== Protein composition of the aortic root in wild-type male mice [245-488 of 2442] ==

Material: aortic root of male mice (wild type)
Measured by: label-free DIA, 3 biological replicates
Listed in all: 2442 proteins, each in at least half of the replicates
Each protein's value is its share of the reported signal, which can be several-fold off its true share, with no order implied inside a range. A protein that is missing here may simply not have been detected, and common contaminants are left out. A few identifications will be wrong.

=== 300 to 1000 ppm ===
Acaa1b/Acaa1a 3-ketoacyl-CoA thiolase B, peroxisomal
Acadl Long-chain specific acyl-CoA dehydrogenase, mitochondrial
Acadm Medium-chain specific acyl-CoA dehydrogenase, mitochondrial
Acads Short-chain specific acyl-CoA dehydrogenase, mitochondrial
Acadvl Very long-chain specific acyl-CoA dehydrogenase, mitochondrial
Actn2 Alpha-actinin-2
Actr1a/Actr1b Alpha-centractin
Actr3b Actin-related protein 3B
Adh5 Alcohol dehydrogenase class-3
Adipoq Adiponectin
Agrn Agrin
Aifm1 Apoptosis-inducing factor 1, mitochondrial
Ak1 Adenylate kinase isoenzyme 1
Aldh6a1 Methylmalonate-semialdehyde/malonate-semialdehyde dehydrogenase [acylating], mitochondrial
Alyref THO complex subunit 4
Anxa3 Annexin A3
Anxa4 Annexin A4
Anxa7 Annexin A7
Ap2a1 AP-2 complex subunit alpha-1
Ap2b1 AP-2 complex subunit beta
Ap2m1 AP-2 complex subunit mu
Apoh Beta-2-glycoprotein 1
Arf2/Arf3/Arf1 ADP-ribosylation factor 2
Arpc3 Actin-related protein 2/3 complex subunit 3
Arpc5l Actin-related protein 2/3 complex subunit 5-like protein
Asph Aspartyl/asparaginyl beta-hydroxylase
Atl3 Atlastin-3
Atp1a1 Sodium/potassium-transporting ATPase subunit alpha-1
Atp1a2 Sodium/potassium-transporting ATPase subunit alpha-2
Atp1b1 Sodium/potassium-transporting ATPase subunit beta-1
Atp2b4 Plasma membrane calcium-transporting ATPase 4
Atp5f1c ATP synthase F(1) complex subunit gamma, mitochondrial
Cacna2d1 Voltage-dependent calcium channel subunit alpha-2/delta-1
Calr Calreticulin
Cand1 Cullin-associated NEDD8-dissociated protein 1
Cap2 Adenylyl cyclase-associated protein 2
Capn2 Calpain-2 catalytic subunit
Capza1 F-actin-capping protein subunit alpha-1
Casq2 Calsequestrin-2
Cav2 Caveolin-2
Cavin2 Caveolae-associated protein 2
Cct3 T-complex protein 1 subunit gamma
Cct8 T-complex protein 1 subunit theta
Ckmt2 Creatine kinase S-type, mitochondrial
Clic1 Chloride intracellular channel protein 1
Clic4 Chloride intracellular channel protein 4
Clu Clusterin
Cnn2 Calponin-2
Col14a1 Collagen alpha-1(XIV) chain
Col1a1 Collagen alpha-1(I) chain
Col4a1 Collagen alpha-1(IV) chain
Coro1a Coronin-1A
Cpt1a Carnitine O-palmitoyltransferase 1, liver isoform
Crip2 Cysteine-rich protein 2
Cryab Alpha-crystallin B chain
Cspg4 Chondroitin sulfate proteoglycan 4
Cttn Src substrate cortactin
Ddost Dolichyl-diphosphooligosaccharide--protein glycosyltransferase 48 kDa subunit
Ddx4/Ddx3y/D1Pas1/… ATP-dependent RNA helicase DDX4
Decr1 2,4-dienoyl-CoA reductase [(3E)-enoyl-CoA-producing], mitochondrial
Dlst Dihydrolipoyllysine-residue succinyltransferase component of 2-oxoglutarate dehydrogenase complex, mitochondrial
Dmd Dystrophin
Dync1h1 Cytoplasmic dynein 1 heavy chain 1
Eef1g Elongation factor 1-gamma
Efemp1 EGF-containing fibulin-like extracellular matrix protein 1
Efemp2 EGF-containing fibulin-like extracellular matrix protein 2
Eln Elastin
Eml2 Echinoderm microtubule-associated protein-like 2
Endod1 Endonuclease domain-containing 1 protein
Esd S-formylglutathione hydrolase
Esyt2 Extended synaptotagmin-2
Etfb Electron transfer flavoprotein subunit beta
Filip1l Filamin A-interacting protein 1-like
Fmo3 Flavin-containing monooxygenase 3
Gatd3 Glutamine amidotransferase-like class 1 domain-containing protein 3, mitochondrial
Gdi1 Rab GDP dissociation inhibitor alpha
Glo1 Lactoylglutathione lyase
Gna11 Guanine nucleotide-binding protein subunit alpha-11
Gnal/Gnat1/Gnai2/… Guanine nucleotide-binding protein G(olf) subunit alpha
Gnao1 Guanine nucleotide-binding protein G(o) subunit alpha
Gnb2 Guanine nucleotide-binding protein G(I)/G(S)/G(T) subunit beta-2
Gpc6 Glypican-6
Gpx1 Glutathione peroxidase 1
Gsr Glutathione reductase, mitochondrial
Gstm2/Gstm7/Gstm1/… Glutathione S-transferase Mu 2
Gucy1b1 Guanylate cyclase soluble subunit beta-1
H2ax/H2ac21 Histone H2AX
Hba Hemoglobin subunit alpha
Hbb-b1 Hemoglobin subunit beta-1
Hibadh 3-hydroxyisobutyrate dehydrogenase, mitochondrial
Hip1 Huntingtin-interacting protein 1
Hnrnpa1 Heterogeneous nuclear ribonucleoprotein A1
Hnrnpa3 Heterogeneous nuclear ribonucleoprotein A3
Hnrnpab Heterogeneous nuclear ribonucleoprotein A/B
Hnrnpc Heterogeneous nuclear ribonucleoproteins C1/C2
Hnrnpd Heterogeneous nuclear ribonucleoprotein D0
Hnrnpm Heterogeneous nuclear ribonucleoprotein M
Hsd17b10 3-hydroxyacyl-CoA dehydrogenase type-2
Hsp90aa1 Heat shock protein HSP 90-alpha
Hspa4 Heat shock 70 kDa protein 4
Hspa9 Stress-70 protein, mitochondrial
Hspb7 Heat shock protein beta-7
Hspe1 10 kDa heat shock protein, mitochondrial
Htra1 Serine protease HTRA1
Idh3a Isocitrate dehydrogenase [NAD] subunit alpha, mitochondrial
Igfbp7 Insulin-like growth factor-binding protein 7
Ighm Immunoglobulin heavy constant mu
Iqgap1 Ras GTPase-activating-like protein IQGAP1
Isyna1 Inositol-3-phosphate synthase 1
Itgb5 Integrin beta-5
Lama2 Laminin subunit alpha-2
Lama4 Laminin subunit alpha-4
Lasp1 LIM and SH3 domain protein 1
Lox Protein-lysine 6-oxidase
Lrp1 Prolow-density lipoprotein receptor-related protein 1
Lrrc59 Leucine-rich repeat-containing protein 59
Maoa Amine oxidase [flavin-containing] A
Maob Amine oxidase [flavin-containing] B
Map1b Microtubule-associated protein 1B
Map4 Microtubule-associated protein 4
Mcpt4 Mast cell protease 4
Me1 NADP-dependent malic enzyme
Mecp2 Methyl-CpG-binding protein 2
Mpc2 Mitochondrial pyruvate carrier 2
Mtap S-methyl-5'-thioadenosine phosphorylase
Myh7 Myosin-7
Myh9 Myosin-9
Myl6b/Myl6 Myosin light chain 6B
Myo9b Unconventional myosin-IXb
Myof Myoferlin
Ncam1 Neural cell adhesion molecule 1
Ncl Nucleolin
Ndufa11 NADH dehydrogenase [ubiquinone] 1 alpha subcomplex subunit 11
Ndufa12 NADH dehydrogenase [ubiquinone] 1 alpha subcomplex subunit 12
Ndufa8 NADH dehydrogenase [ubiquinone] 1 alpha subcomplex subunit 8
Ndufa9 NADH dehydrogenase [ubiquinone] 1 alpha subcomplex subunit 9, mitochondrial
Ndufb10 NADH dehydrogenase [ubiquinone] 1 beta subcomplex subunit 10
Ndufb4 NADH dehydrogenase [ubiquinone] 1 beta subcomplex subunit 4
Ndufs3 NADH dehydrogenase [ubiquinone] iron-sulfur protein 3, mitochondrial
Ndufs8 NADH dehydrogenase [ubiquinone] iron-sulfur protein 8, mitochondrial
Ndufv1 NADH dehydrogenase [ubiquinone] flavoprotein 1, mitochondrial
Nedd4 E3 ubiquitin-protein ligase NEDD4
Niban1 Protein Niban 1
Nid1 Nidogen-1
Nid2 Nidogen-2
Nnt NAD(P) transhydrogenase, mitochondrial
Nono Non-POU domain-containing octamer-binding protein
Npm1 Nucleophosmin
Nptn Neuroplastin
Oat Ornithine aminotransferase, mitochondrial
Pa2g4 Proliferation-associated protein 2G4
Pbxip1 Pre-B-cell leukemia transcription factor-interacting protein 1
Pcbp1 Poly(rC)-binding protein 1
Pdha1 Pyruvate dehydrogenase E1 component subunit alpha, somatic form, mitochondrial
Pdia6 Protein disulfide-isomerase A6
Pebp1 Phosphatidylethanolamine-binding protein 1
Phb1 Prohibitin 1
Phb2 Prohibitin-2
Picalm Phosphatidylinositol-binding clathrin assembly protein
Plec Plectin
Pls3 Plastin-3
Ppp1cb Serine/threonine-protein phosphatase PP1-beta catalytic subunit
Ppp1r12a Protein phosphatase 1 regulatory subunit 12A
Ppp1r12b Protein phosphatase 1 regulatory subunit 12B
Ppp2r1a Serine/threonine-protein phosphatase 2A 65 kDa regulatory subunit A alpha isoform
Prdx3 Thioredoxin-dependent peroxide reductase, mitochondrial
Psma2 Proteasome subunit alpha type-2
Ptbp1 Polypyrimidine tract-binding protein 1
Pura Transcriptional activator protein Pur-alpha
Pygb Glycogen phosphorylase, brain form
Rab10 Ras-related protein Rab-10
Rab11a/Rab11b Ras-related protein Rab-11A
Rab1b Ras-related protein Rab-1B
Rab30/Rab3c/Rab10/… Ras-related protein Rab-30
Rab7a Ras-related protein Rab-7a
Rack1 Small ribosomal subunit protein RACK1
Rala/Ralb Ras-related protein Ral-A
Ran GTP-binding nuclear protein Ran
Rap1a Ras-related protein Rap-1A
Rbp1 Retinol-binding protein 1
Rhoc/Rhoa Rho-related GTP-binding protein RhoC
Rpl10a Large ribosomal subunit protein uL1
Rpl11 Large ribosomal subunit protein uL5
Rpl12 Large ribosomal subunit protein uL11
Rpl14 Large ribosomal subunit protein eL14
Rpl23 Large ribosomal subunit protein uL14
Rpl30 Large ribosomal subunit protein eL30
Rpl4 Large ribosomal subunit protein uL4
Rpl5 Large ribosomal subunit protein uL18
Rpl7a Large ribosomal subunit protein eL8
Rplp0 Large ribosomal subunit protein uL10
Rpn1 Dolichyl-diphosphooligosaccharide--protein glycosyltransferase subunit 1
Rpn2 Dolichyl-diphosphooligosaccharide--protein glycosyltransferase subunit 2
Rps10 Small ribosomal subunit protein eS10
Rps11 Small ribosomal subunit protein uS17
Rps14 Small ribosomal subunit protein uS11
Rps16 Small ribosomal subunit protein uS9
Rps18 Small ribosomal subunit protein uS13
Rps28 Small ribosomal subunit protein eS28
Rps3 Small ribosomal subunit protein uS3
Rps4x Small ribosomal subunit protein eS4
Rps8 Small ribosomal subunit protein eS8
Rpsa Small ribosomal subunit protein uS2
Sdha Succinate dehydrogenase [ubiquinone] flavoprotein subunit, mitochondrial
Sdhb Succinate dehydrogenase [ubiquinone] iron-sulfur subunit, mitochondrial
Sec23a Protein transport protein Sec23A
Septin2 Septin-2
Septin7 Septin-7
Serpina1d/Serpina1a/Serpina1c/… Alpha-1-antitrypsin 1-4
Sgcb Beta-sarcoglycan
Sgcd Delta-sarcoglycan
Sgcg Gamma-sarcoglycan
Snrpd3 Small nuclear ribonucleoprotein Sm D3
Snrpe Small nuclear ribonucleoprotein E
Sntb2 Beta-2-syntrophin
Snx18 Sorting nexin-18
Sod2 Superoxide dismutase [Mn], mitochondrial
Sorbs3 Vinexin
Sptan1 Spectrin alpha chain, non-erythrocytic 1
Sptbn1 Spectrin beta chain, non-erythrocytic 1
Srsf3 Serine/arginine-rich splicing factor 3
Srsf7 Serine/arginine-rich splicing factor 7
Steap3 Metalloreductase STEAP3
Stip1 Stress-induced-phosphoprotein 1
Sucla2 Succinate--CoA ligase [ADP-forming] subunit beta, mitochondrial
Suclg1 Succinate--CoA ligase [ADP/GDP-forming] subunit alpha, mitochondrial
Synpo Synaptopodin
Synpo2l Synaptopodin 2-like protein
Tes Testin
Tf Serotransferrin
Tmem43 Transmembrane protein 43
Tmpo Lamina-associated polypeptide 2, isoforms beta/delta/epsilon/gamma
Tns2 Tensin-2
Tpd52l2 Tumor protein D54
Ttn Titin
Tufm Elongation factor Tu, mitochondrial
Txn Thioredoxin
Txndc5 Thioredoxin domain-containing protein 5
Uqcr10 Cytochrome b-c1 complex subunit 9
Uqcrc1 Cytochrome b-c1 complex subunit 1, mitochondrial
Uqcrfs1 Cytochrome b-c1 complex subunit Rieske, mitochondrial
Uqcrq Cytochrome b-c1 complex subunit 8
Vat1 Synaptic vesicle membrane protein VAT-1 homolog
Vtn Vitronectin